Title: Oryza sativa Os07g0691200 (Os07g0691200 protein) [A0A0P0XAD7]

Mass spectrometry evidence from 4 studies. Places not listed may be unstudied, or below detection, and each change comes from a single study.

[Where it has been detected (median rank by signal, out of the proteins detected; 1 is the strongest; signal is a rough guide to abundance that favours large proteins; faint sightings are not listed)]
* leaf: rank 660 of 7500 (3 studies, 280 to 2200)
* shoot: rank 1100 of 4300 (1 study)
* shoot (Oryza sativa with Rhizoctonia solani): rank 1100 of 4300 (1 study)
* seed: rank 2000 of 6000 (1 study)